== Protein PLASTID MOVEMENT IMPAIRED 1 (PMI1) in Arabidopsis thaliana ==

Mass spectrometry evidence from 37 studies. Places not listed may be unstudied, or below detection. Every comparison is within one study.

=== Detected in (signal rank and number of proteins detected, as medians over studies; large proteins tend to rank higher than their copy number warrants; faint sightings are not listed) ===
• leaf epidermis	rank 1100 of 3700 (1 study)
• leaf epidermis (Arabidopsis thaliana with Fusarium graminearum)	rank 1300 of 3600 (1 study)
• leaf	rank 1300 of 2800 (8 studies, middle half 1100 to 1700)
• seedling	rank 1700 of 5100 (10 studies, middle half 1200 to 2100)
• shoot	rank 1900 of 4100 (4 studies, 1400 to 3000)
• rosette	rank 2000 of 3800 (3 studies, 1400 to 2300)
• whole plant	rank 2500 of 4900 (3 studies, 840 to 3000)
• seed	rank 3900 of 7800 (1 study)

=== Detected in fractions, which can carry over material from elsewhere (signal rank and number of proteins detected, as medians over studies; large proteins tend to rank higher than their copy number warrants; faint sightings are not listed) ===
• cultured cells, clathrin-coated vesicles	rank 760 of 3400 (1 study)

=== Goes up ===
• whole seedlings of Arabidopsis thaliana Col-0 grown 3 days in the dark; 8 h white light vs 0 h (etiolated): 2.1× (n=3)
• whole seedlings of Arabidopsis thaliana Col-0 grown 3 days in the dark; 24 h white light vs 0 h (etiolated): 5.8× (n=3)
• whole seedlings of Arabidopsis thaliana Col-0 grown 3 days in the dark; 48 h white light vs 0 h (etiolated): 11× (n=3)
• whole seedlings of Arabidopsis thaliana Col-0 grown 3 days in the dark; 72 h white light vs 0 h (etiolated): 14× (n=3)
• whole seedlings of Arabidopsis thaliana Col-0 grown 3 days in the dark; 96 h white light vs 0 h (etiolated): 14× (n=3)
• 3-day-old Arabidopsis thaliana seedlings; heterozygous uS10c deletion vs wild type: 3.3× (n=3)

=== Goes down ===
• rosette leaves of hydroponically grown Arabidopsis thaliana Col-0 plants; simultaneous copper and iron deficiency vs control: quantified only in control (n=4)
• shoots of 14-day-old Arabidopsis thaliana seedlings grown on MS Gelzan plates; proUBQ10::sfGFP-MfnG (OMY-producing) vs wild type: 1.6× (n=3)
• Arabidopsis thaliana plants; nitrogen starvation vs control with nitrogen, in atg7 knockout: 1.7× (n=4)

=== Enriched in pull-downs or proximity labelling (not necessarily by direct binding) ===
• anti-GFP pull-downs from nuclear extracts of induced inflorescences of Arabidopsis thaliana pSPL:SPL-GFP pAP1:AP1-GR ap1 cal plants at 9 days after induction vs nuclear extracts of induced inflorescences of Arabidopsis thaliana pSPL:SPL-GFP pAP1:AP1-GR ap1 cal plants at 9 days after induction; SPL-GFP anti-GFP pull-down vs input: 4.6× (n=4)
• streptavidin pull-downs from roots of Arabidopsis thaliana seedlings fed biotin; CASP1-TurboID vs cytosolic TurboID: 7× (n=3)
• click-enriched newly synthesized proteins from Arabidopsis thaliana seedlings; AHA-labelled click enrichment vs no-AHA control: 2.4× (n=4)
• streptavidin pull-downs from 5-day-old Arabidopsis thaliana whole seedlings; TurboID-YFP-LTI6b pull-down vs no-bait background control, in Col-0: 680× (n=3)
• streptavidin pull-downs from biotin-treated Col-0 seedlings expressing TurboID-YFP-LTI6b vs streptavidin pull-downs from biotin-treated Col-0 seedlings without TurboID construct; TurboID-YFP-LTI6b pull-down vs untagged Col-0 background: 990× (n=3)
• streptavidin pull-downs from biotin-treated rhm1-1 mutant seedlings expressing TurboID-YFP-LTI6b vs streptavidin pull-downs from biotin-treated rhm1-1 mutant seedlings without TurboID construct; TurboID-YFP-LTI6b pull-down vs untagged rhm1-1 background: 150× (n=3)

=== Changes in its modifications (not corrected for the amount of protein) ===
• K419 ubiquitination (K-ε-GG) (Q9C8E6): 10-day-old Arabidopsis thaliana seedlings; dexamethasone (10 µM, 6 h, VND7 induction) vs mock, in VND7-VP16-GR line: 3.1× higher (n=4)